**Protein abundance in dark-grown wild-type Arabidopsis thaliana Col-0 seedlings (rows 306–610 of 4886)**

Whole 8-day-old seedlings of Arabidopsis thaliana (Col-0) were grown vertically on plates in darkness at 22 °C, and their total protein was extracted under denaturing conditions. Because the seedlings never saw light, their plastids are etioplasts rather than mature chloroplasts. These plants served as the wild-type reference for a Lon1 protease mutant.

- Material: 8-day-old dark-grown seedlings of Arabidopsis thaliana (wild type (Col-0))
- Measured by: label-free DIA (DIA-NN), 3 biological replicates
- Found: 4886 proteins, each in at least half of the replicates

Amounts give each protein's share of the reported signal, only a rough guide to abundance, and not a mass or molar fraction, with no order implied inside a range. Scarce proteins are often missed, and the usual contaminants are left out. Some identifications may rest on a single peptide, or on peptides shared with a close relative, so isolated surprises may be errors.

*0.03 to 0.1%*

| Symbol | Protein |
| --- | --- |
| ABCF4 | ABC transporter F family member 4 |
| ACBP6 | Acyl-CoA-binding domain-containing protein 6 |
| ACCT2 | Acetyl-CoA acetyltransferase 2 |
| ACLB-1/ACLB-2 | ATP-citrate synthase beta chain protein 1 |
| ACP4 | Acyl carrier protein 4, chloroplastic |
| ACR12 | ACT domain-containing protein ACR12 |
| ACX1/ACX1.2 | Peroxisomal acyl-coenzyme A oxidase 1 |
| AED3 | Aspartyl protease AED3 |
| AER/P2 | NADPH-dependent oxidoreductase 2-alkenal reductase |
| AGP31 | Non-classical arabinogalactan protein 31 |
| ALAAT1/BAG7 | Alanine aminotransferase 1, mitochondrial |
| ALATS | Alanine--tRNA ligase |
| ALDH11A3 | NADP-dependent glyceraldehyde-3-phosphate dehydrogenase |
| ALDH2B7/ALDH2B4 | Aldehyde dehydrogenase family 2 member B7, mitochondrial |
| ALDH7B4 | Aldehyde dehydrogenase family 7 member B4 |
| ALEU/At3g45310 | Thiol protease aleurain |
| AMC4/AMC6 | Metacaspase-4 |
| AOC4/AOC3/AOC2/… | Allene oxide cyclase 4, chloroplastic |
| APM1 | Aminopeptidase M1 |
| APS3/APS2/APS1/… | ATP-sulfurylase 3, chloroplastic |
| APT1/APT2 | Adenine phosphoribosyltransferase 1, chloroplastic |
| At1g03680 | Thioredoxin M1, chloroplastic |
| At1g23190/At1g70730 | Probable phosphoglucomutase, cytoplasmic 1 |
| At1g24360 | 3-oxoacyl-[acyl-carrier-protein] reductase, chloroplastic |
| At1g29670 | GDSL esterase/lipase At1g29670 |
| At1g33040/At4g10480/At3g49470 | Nascent polypeptide-associated complex subunit alpha-like protein 5 |
| At1g54220/At3g13930 | Dihydrolipoyllysine-residue acetyltransferase component 3 of pyruvate dehydrogenase complex, mitochondrial |
| At1g54780 | UPF0603 protein At1g54780, chloroplastic |
| At1g62020/At2g21390 | Coatomer subunit alpha-1 |
| At1g66430/At5g51830 | Probable fructokinase-6, chloroplastic |
| At1g78850/At1g78860 | EP1-like glycoprotein 3 |
| At2g26730/At3g08680/At5g16590/… | Probable inactive receptor kinase At2g26730 |
| At2g34840/At1g30630 | Coatomer subunit epsilon-2 |
| At2g39270 | Probable adenylate kinase 6, chloroplastic |
| At2g45300 | 3-phosphoshikimate 1-carboxyvinyltransferase, chloroplastic |
| At3g12260 | NADH dehydrogenase [ubiquinone] 1 alpha subcomplex subunit 6 |
| At3g24170 | Glutathione reductase, cytosolic |
| At3g52300 | ATP synthase subunit d, mitochondrial |
| At4g02580 | NADH dehydrogenase [ubiquinone] flavoprotein 2, mitochondrial |
| At4g22670 | FAM10 family protein At4g22670 |
| At4g26390 | Probable pyruvate kinase, cytosolic isozyme |
| At4g27270/FQR1 | Probable NAD(P)H dehydrogenase (quinone) FQR1-like 1 |
| At4g34450 | Coatomer subunit gamma |
| At5g08530 | NADH dehydrogenase [ubiquinone] flavoprotein 1, mitochondrial |
| At5g13450 | ATP synthase subunit O, mitochondrial |
| At5g22580 | Stress-response A/B barrel domain-containing protein At5g22580 |
| At5g27470 | Serine--tRNA ligase, cytoplasmic |
| At5g39570 | Uncharacterized protein At5g39570 |
| At5g47030 | ATP synthase subunit delta', mitochondrial |
| At5g48480 | Uncharacterized protein At5g48480 |
| ATP4 | ATP synthase protein MI25 |
| ATPD | ATP synthase subunit delta, chloroplastic |
| atpE | ATP synthase epsilon chain, chloroplastic |
| atpF | ATP synthase subunit b, chloroplastic |
| ATTI7 | Defensin-like protein 192 |
| AXS2/AXS1 | UDP-D-apiose/UDP-D-xylose synthase 2 |
| BGAL10/BGAL2/BGAL5/… | Beta-galactosidase 10 |
| BTR1 | Protein BTR1 |
| BXL4/BXL6 | Beta-D-xylosidase 4 |
| CAC2 | Biotin carboxylase, chloroplastic |
| CASP2/CASP1 | Casparian strip membrane protein 2 |
| CBR1 | NADH--cytochrome b5 reductase 1 |
| CCT2/CCT1 | Choline-phosphate cytidylyltransferase 2 |
| CCT3 | T-complex protein 1 subunit gamma |
| CCT5 | T-complex protein 1 subunit epsilon |
| CCT7 | T-complex protein 1 subunit eta |
| CER2 | Protein ECERIFERUM 2 |
| CFBP1 | Fructose-1,6-bisphosphatase 1, chloroplastic |
| CHI-B | Basic endochitinase B |
| CHLG | Chlorophyll synthase, chloroplastic |
| CHLI1/CHLI2 | Magnesium-chelatase subunit ChlI-1, chloroplastic |
| CHLP | Geranylgeranyl diphosphate reductase, chloroplastic |
| CLPB1/CLPC1/CLPC2/… | Chaperone protein ClpB1 |
| CLPP4 | ATP-dependent Clp protease proteolytic subunit 4, chloroplastic |
| CLPP6 | ATP-dependent Clp protease proteolytic subunit 6, chloroplastic |
| CLPR1 | ATP-dependent Clp protease proteolytic subunit-related protein 1, chloroplastic |
| CLPR3 | ATP-dependent Clp protease proteolytic subunit-related protein 3, chloroplastic |
| CLPR4 | ATP-dependent Clp protease proteolytic subunit-related protein 4, chloroplastic |
| CML14/CML13 | Probable calcium-binding protein CML14 |
| CNX1/At5g07340 | Calnexin homolog 1 |
| COX2 | Cytochrome c oxidase subunit 2 |
| COX6B-1 | Cytochrome c oxidase subunit 6b-1 |
| CP33 | RNA-binding protein CP33, chloroplastic |
| CPEFG | Elongation factor G, chloroplastic |
| CPK3 | Calcium-dependent protein kinase 3 |
| CPN10-2/CPN10-1 | 10 kDa chaperonin 2, chloroplastic |
| CPN60/At2g33210 | Chaperonin CPN60, mitochondrial |
| CPX2/CPX1 | Coproporphyrinogen-III oxidase 2, chloroplastic |
| CSY4/CSY5 | Citrate synthase 4, mitochondrial |
| CURT1A | Protein CURVATURE THYLAKOID 1A, chloroplastic |
| CXE4/CXE5 | Probable carboxylesterase 4, mitochondrial |
| CYCLASE1/CYCLASE2 | Cyclase-like protein 1 |
| CYFBP | Fructose-1,6-bisphosphatase, cytosolic |
| CYOP/OOP | Probable cytosolic oligopeptidase A |
| CYS4 | Cysteine proteinase inhibitor 4 |
| CYS6/CYS1 | Cysteine proteinase inhibitor 6 |
| CYTB5-D | Cytochrome B5 isoform D |
| CYTB5-E | Cytochrome b5 isoform E |
| DAP | LL-diaminopimelate aminotransferase, chloroplastic |
| DBP/At3g61260 | Remorin |
| DHAD | Dihydroxy-acid dehydratase, chloroplastic |
| DHAR1 | Glutathione S-transferase DHAR1, mitochondrial |
| DHAR2 | Glutathione S-transferase DHAR2 |
| DIR13 | Dirigent protein 13 |
| DJ1B | Protein DJ-1 homolog B |
| DRT112 | Plastocyanin major isoform, chloroplastic |
| E1 ALPHA/IAR4 | Pyruvate dehydrogenase E1 component subunit alpha-1, mitochondrial |
| ECR | Very-long-chain enoyl-CoA reductase |
| EIF6-2 | Eukaryotic translation initiation factor 6-2 |
| EMB3003/LTA2 | Dihydrolipoyllysine-residue acetyltransferase component 5 of pyruvate dehydrogenase complex, chloroplastic |
| ENO1 | Enolase 1, chloroplastic |
| ENODL17 | Early nodulin-like protein 17 |
| EXL2/EXL4 | Protein EXORDIUM-like 2 |
| FFC | Signal recognition particle subunit SRP54, chloroplastic |
| FKBP12 | Peptidyl-prolyl cis-trans isomerase FKBP12 |
| FKBP62/FKBP65 | Peptidyl-prolyl cis-trans isomerase FKBP62 |
| FLA1 | Fasciclin-like arabinogalactan protein 1 |
| FLA2 | Fasciclin-like arabinogalactan protein 2 |
| FLA8/FLA10 | Fasciclin-like arabinogalactan protein 8 |
| FOLD2 | Bifunctional protein FolD 2 |
| FPS1/FPS2 | Farnesyl pyrophosphate synthase 1, mitochondrial |
| FUM1/FUM2 | Fumarate hydratase 1, mitochondrial |
| GAD2/GAD1 | Glutamate decarboxylase 2 |
| GAMMACA3/GAMMACA2/GAMMACA1 | Gamma carbonic anhydrase 3, mitochondrial |
| GDH1/GDH3 | Glycine cleavage system H protein 1, mitochondrial |
| GDPDL4 | Glycerophosphodiester phosphodiesterase GDPDL4 |
| GEP | Probable glutamyl endopeptidase, chloroplastic |
| GLT1 | Glutamate synthase 1 [NADH], chloroplastic |
| GLU2/GLU1 | Ferredoxin-dependent glutamate synthase 2, chloroplastic |
| GLY3 | Persulfide dioxygenase ETHE1 homolog, mitochondrial |
| GLYR1 | Glyoxylate/succinic semialdehyde reductase 1 |
| GRXC4 | Glutaredoxin-C4 |
| GSDA | Guanosine deaminase |
| GSTU13 | Glutathione S-transferase U13 |
| HDT2 | Histone deacetylase HDT2 |
| HINT1 | Adenylylsulfatase HINT1 |
| HIPL2/HIPL1 | HIPL2 protein |
| HOL1 | Thiocyanate methyltransferase 1 |
| HS1 | Stress-response A/B barrel domain-containing protein HS1 |
| HSP70-15/HSP70-14 | Heat shock 70 kDa protein 15 |
| HSP70-7/HSP70-6 | Heat shock 70 kDa protein 7, chloroplastic |
| ICL | Isocitrate lyase |
| IDH6/IDH5 | Isocitrate dehydrogenase [NAD] catalytic subunit 6, mitochondrial |
| IGMT1/IGMT5 | Indole glucosinolate O-methyltransferase 1 |
| IIL1 | 3-isopropylmalate dehydratase large subunit, chloroplastic |
| IMPA2/IMPA3/IMPA4/… | Importin subunit alpha-2 |
| INVD/CINV2/CINV1/… | Probable alkaline/neutral invertase D |
| IPP1/IPP2 | Isopentenyl-diphosphate Delta-isomerase I, chloroplastic |
| JAL35 | Jacalin-related lectin 35 |
| KAB1 | Probable voltage-gated potassium channel subunit beta |
| KCR1 | Very-long-chain 3-oxoacyl-CoA reductase 1 |
| KIN1/KIN2 | Stress-induced protein KIN1 |
| LEC/At3g16530/At1g53080/… | Lectin-like protein LEC |
| LPD1/LPD2 | Dihydrolipoyl dehydrogenase 1, chloroplastic |
| LTPG31/LTPG11 | Non-specific lipid transfer protein GPI-anchored 31 |
| LTPG6 | Non-specific lipid transfer protein GPI-anchored 6 |
| MDAR1 | Monodehydroascorbate reductase 1, peroxisomal |
| MLP423 | MLP-like protein 423 |
| MLS | Malate synthase |
| MP3 | Probable steroid-binding protein 3 |
| MPA1 | Puromycin-sensitive aminopeptidase |
| MPPalpha2/MPPalpha1 | Probable mitochondrial-processing peptidase subunit alpha-2, chloroplastic/mitochondrial |
| MSR4/MSRA1/MSRA3 | Peptide methionine sulfoxide reductase A4, chloroplastic |
| NAD7 | NADH dehydrogenase [ubiquinone] iron-sulfur protein 2 |
| NADP-ME1/NADP-ME4/NADP-ME2 | NADP-dependent malic enzyme 1 |
| NAP1/NAP1;3/NAP1;1/… | Protein NAP1 |
| NCL | Sodium/calcium exchanger NCL |
| NDPK3/NDK4 | Nucleoside diphosphate kinase III, chloroplastic/mitochondrial |
| NQR | NADPH:quinone oxidoreductase |
| NSP5 | Thiohydroximate-O-sulfate sulfur/sulfate-lyase (nitrile-forming) NSP5 |
| NTF2 | Nuclear transport factor 2 |
| NTF2A | Nuclear transport factor 2A |
| NTR2/NTR1 | Thioredoxin reductase 2 |
| NUCL2/NUCL1 | Nucleolin 2 |
| NUP96 | Nuclear pore complex protein NUP96 |
| OASB/OASC | Cysteine synthase, chloroplastic/chromoplastic |
| OEP161 | Outer envelope pore protein 16-1, chloroplastic |
| OMT1 | Flavone 3'-O-methyltransferase 1 |
| PAB4/PAB2/PAB8 | Polyadenylate-binding protein 4 |
| PAC1 | Proteasome subunit alpha type-4-A |
| PAE7/PAE11 | Pectin acetylesterase 7 |
| PAG1 | Proteasome subunit alpha type-3 |
| PATL4 | Patellin-4 |
| PBA1 | Proteasome subunit beta type-6 |
| PBF1 | Proteasome subunit beta type-1 |
| PDH-E1 ALPHA/E1-BETA-2/PDH-E1 BETA | Pyruvate dehydrogenase E1 component subunit alpha-3, chloroplastic |
| PDIL1-4 | Protein disulfide isomerase-like 1-4 |
| PDIL2-1/PDIL1-2 | Protein disulfide-isomerase like 2-1 |
| PER57 | Peroxidase 57 |
| petA | Cytochrome f |
| petB | Cytochrome b6 |
| petC | Cytochrome b6-f complex iron-sulfur subunit, chloroplastic |
| PEX11D/PEX11E/PEX11C | Peroxisomal membrane protein 11D |
| PFP-ALPHA2/PFP-ALPHA1 | Pyrophosphate--fructose 6-phosphate 1-phosphotransferase subunit alpha 2 |
| PFP-BETA2/PFP-BETA1 | Pyrophosphate--fructose 6-phosphate 1-phosphotransferase subunit beta 2 |
| PGL2/PGL4 | Probable 6-phosphogluconolactonase 2 |
| PGMP | Phosphoglucomutase, chloroplastic |
| PHOT1/PHOT2 | Phototropin-1 |
| PIP2-6 | Probable aquaporin PIP2-6 |
| PKP3/PKP2 | Plastidial pyruvate kinase 3, chloroplastic |
| PLAT1/PLAT2 | PLAT domain-containing protein 1 |
| PMM | Phosphomannomutase |
| POP2 | Gamma-aminobutyrate transaminase POP2, mitochondrial |
| PPA6 | Soluble inorganic pyrophosphatase 6, chloroplastic |
| PPT1 | Phosphoenolpyruvate/phosphate translocator 1, chloroplastic |
| PRXIIF | Peroxiredoxin-2F, mitochondrial |
| PSBQ2/PSBQ1 | Oxygen-evolving enhancer protein 3-2, chloroplastic |
| PSRP5 | Large ribosomal subunit protein cL37 |
| PYD1 | Dihydropyrimidine dehydrogenase (NADP(+)), chloroplastic |
| QCR9 | Cytochrome b-c1 complex subunit 9, mitochondrial |
| RABB1C/RABB1B | Ras-related protein RABB1c |
| RABE1A/RABE1C/RABD2A/… | Ras-related protein RABE1a |
| RABH1B/RABH1E/RABH1C | Ras-related protein RABH1b |
| RANBP1C/RANBP1B/RANBP1A | Ran-binding protein 1 homolog c |
| RD21B/CEP2 | Probable cysteine protease RD21B |
| RFNR1/RFNR2 | Ferredoxin--NADP reductase, root isozyme 1, chloroplastic |
| RFS5 | Probable galactinol--sucrose galactosyltransferase 5 |
| RGGA/RGGC/RGGB | RGG repeats nuclear RNA binding protein A |
| RH37/RH14/RH11/… | DEAD-box ATP-dependent RNA helicase 37 |
| RIDA | Reactive Intermediate Deaminase A, chloroplastic |
| RPE | Ribulose-5-phosphate-3-epimerase, chloroplastic |
| RPI3 | Probable ribose-5-phosphate isomerase 3, chloroplastic |
| RPL10AB/RPL10AC/RPL10AA | Large ribosomal subunit protein uL1y |
| RPL15A/RPL15B | Large ribosomal subunit protein eL15z |
| rpl16 | Large ribosomal subunit protein uL16c |
| RPL18B/RPL18C | Large ribosomal subunit protein eL18y |
| rpl20 | Large ribosomal subunit protein bL20c |
| rpl22 | Large ribosomal subunit protein uL22c |
| RPL28 | Large ribosomal subunit protein bL28c |
| RPL29 | Large ribosomal subunit protein uL29c |
| rpl32 | Large ribosomal subunit protein bL32c |
| RPL34A/RPL34B/RPL34C | Large ribosomal subunit protein eL34z |
| RPL36A/RPL36C/RPL36B | Large ribosomal subunit protein eL36z |
| RPL38A | Large ribosomal subunit protein eL38z/eL38y |
| RPL4 | Large ribosomal subunit protein uL4c |
| RPL9 | Large ribosomal subunit protein bL9c |
| RPN12A | 26S proteasome non-ATPase regulatory subunit 8 homolog A |
| RPN1B/RPN1A | 26S proteasome non-ATPase regulatory subunit 2 homolog B |
| RPN5B/RPN5A | 26S proteasome non-ATPase regulatory subunit 12 homolog B |
| RPN6 | 26S proteasome non-ATPase regulatory subunit 11 homolog |
| RPN7 | 26S proteasome non-ATPase regulatory subunit 6 homolog |
| RPS10 | Small ribosomal subunit protein uS10m |
| RPS10B/RPS10C/RPS10A | Small ribosomal subunit protein eS10y |
| RPS13 | Small ribosomal subunit protein uS13c |
| rps15 | Small ribosomal subunit protein uS15c |
| RPS15A/RPS15D | Small ribosomal subunit protein uS19u |
| RPS16-1 | Small ribosomal subunit protein bS16cy |
| RPS17 | Small ribosomal subunit protein uS17c |
| rps18 | Small ribosomal subunit protein bS18c |
| rps2 | Small ribosomal subunit protein uS2c |
| RPS23B | Small ribosomal subunit protein uS12y |
| rps3 | Small ribosomal subunit protein uS3c |
| rps4/RPS4 | Small ribosomal subunit protein uS4c |
| RPS4D/RPS4A | Small ribosomal subunit protein eS4x |
| rps7-A | Small ribosomal subunit protein uS7cz/uS7cy |
| RPS7A/RPS7B | Small ribosomal subunit protein eS7z |
| RPS9 | Small ribosomal subunit protein uS9c |
| RPT5B/RPT6B/RPT6A/… | 26S proteasome regulatory subunit 6A homolog B |
| RPT6B/RPT6A/RPT1A | 26S proteasome regulatory subunit 8 homolog B |
| SAR1A/SAR1B | Small COPII coat GTPase SAR1A |
| SBT1.4 | Subtilisin-like protease SBT1.4 |
| SBT4.5/SBT4.12 | Subtilisin-like protease SBT4.5 |
| SCP2 | Sterol carrier protein 2 |
| SDH | Sorbitol dehydrogenase |
| SDH1-1 | Succinate dehydrogenase [ubiquinone] flavoprotein subunit 1, mitochondrial |
| SDH6 | Succinate dehydrogenase subunit 6, mitochondrial |
| SEC31B | Protein transport protein SEC31 homolog B |
| SESA5 | 2S seed storage protein 5 |
| SFGH | S-formylglutathione hydrolase |
| SGT1A/SGT1B | Protein SGT1 homolog A |
| SIR | Assimilatory sulfite reductase (ferredoxin), chloroplastic |
| SKP1A/SKP1B | SKP1-like protein 1A |
| SSU3/SSU2/SSU1 | 3-isopropylmalate dehydratase small subunit 3 |
| TET8 | Tetraspanin-8 |
| TGG5/TGG4/BGLU21/… | Myrosinase 5 |
| THF1 | Protein THYLAKOID FORMATION1, chloroplastic |
| THFS | Formate--tetrahydrofolate ligase |
| TIC110 | Protein TIC110, chloroplastic |
| TIF3B1 | Eukaryotic translation initiation factor 3 subunit B |
| TIF3F1 | Eukaryotic translation initiation factor 3 subunit F |
| TIF3H1 | Eukaryotic translation initiation factor 3 subunit H |
| TIG | Trigger factor-like protein TIG, Chloroplastic |
| TIP2-2 | Probable aquaporin TIP2-2 |
| TIP2-3 | Aquaporin TIP2-3 |
| TMN8/TMN10/TMN1/… | Transmembrane 9 superfamily member 8 |
| TOM2AH2/TOM2AH1 | Tetraspanin-18 |
| TOM40-1 | Mitochondrial import receptor subunit TOM40-1 |
| TPP2 | Tripeptidyl-peptidase 2 |
| TRXM2 | Thioredoxin M2, chloroplastic |
| TSB1/TSB2 | Tryptophan synthase beta chain 1, chloroplastic |
| TSN1/TSN2 | Ribonuclease TUDOR 1 |
| UBA2/UBA1 | Ubiquitin-activating enzyme E1 2 |
| UCRY | Cytochrome b-c1 complex subunit 10, mitochondrial |
| UGD2/UGD1 | UDP-glucose 6-dehydrogenase 2 |
| UGE1/UGE3/UGE5/… | Bifunctional UDP-glucose 4-epimerase and UDP-xylose 4-epimerase 1 |
| UXS4/UXS1/UXS3/… | UDP-glucuronic acid decarboxylase 4 |
| VHA-a3/VHA-a2 | V-type proton ATPase subunit a3 |
| VHA-D | V-type proton ATPase subunit D |
| VHA-E3/VHA-E1 | V-type proton ATPase subunit E3 |
| VHA-F | V-type proton ATPase subunit F |
| VHA-G1 | V-type proton ATPase subunit G1 |
| VHA-H | V-type proton ATPase subunit H |
| VLN4/VLN2/VLN3 | Villin-4 |
| VTE3 | 2-methyl-6-phytyl-1,4-hydroquinone methyltransferase, chloroplastic |
| WIN1 | Acetylornithine aminotransferase, chloroplastic/mitochondrial |